Title: im:7148473 – Uncharacterized protein LOC767645 in Danio rerio

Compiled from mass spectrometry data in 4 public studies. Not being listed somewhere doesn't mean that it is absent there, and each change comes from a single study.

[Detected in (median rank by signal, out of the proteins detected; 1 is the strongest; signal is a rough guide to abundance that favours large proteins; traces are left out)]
- gastrointestinal tract; #630 of 1700 (1 study)
- larval trunk; #1600 of 5700 (1 study)
- endothelial cells; #1300 of 2000 (1 study)
- PAC2 cells; #3400 of 6400 (1 study)